Title: Serum amino acids and amines in Apc Min/+ mice fed frankfurter-supplemented chow versus plain chow

Apc Min/+ mice carry an Apc mutation and spontaneously develop intestinal adenomas. Females were fed for 8 weeks either plain AIN76 chow or chow containing 15% freeze-dried frankfurter, a pork sausage cured with sodium nitrite. Fasting serum from the end of the feeding period was compared with a targeted amino acid and biogenic amine panel.

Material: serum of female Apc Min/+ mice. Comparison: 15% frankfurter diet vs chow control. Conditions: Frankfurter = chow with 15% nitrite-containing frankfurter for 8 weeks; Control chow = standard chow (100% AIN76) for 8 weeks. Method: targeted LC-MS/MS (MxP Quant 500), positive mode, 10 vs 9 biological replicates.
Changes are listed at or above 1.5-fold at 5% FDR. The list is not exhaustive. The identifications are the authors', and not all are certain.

Of 55 compounds tested, 6 were higher and 3 lower in “Frankfurter” than in “Control chow”.

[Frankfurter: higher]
- trans-4-Hydroxyproline [2.9×, 10/10 agree, q=2e-06]
- 1-Methylhistidine [2.2×, 10/10 agree, q=0.0002]
- Carnosine [2.1×, 9/10 agree, q=0.005]
- 3-Methylhistidine [2.1×, 10/10 agree, q=0.0002]
- TMAO [2×, 9/10 agree, q=0.005]
- Anserine [1.5×, 10/10 agree, q=0.0007]

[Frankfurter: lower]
- Methionine sulfoxide [3.4×, 10/10 agree, q=0.0005]
- 2-Aminoadipic acid [2.6×, 10/10 agree, q=0.0002]
- Homocysteine [1.7×, 10/10 agree, q=0.03]

The rises in carnosine, anserine, 1- and 3-methylhistidine and hydroxyproline largely reflect muscle dipeptides and collagen eaten with the meat, not changes in the mice's own metabolism. TMAO also roughly doubles; it is made by gut bacteria and the liver from dietary choline and carnitine. Methionine sulfoxide and 2-aminoadipic acid fall.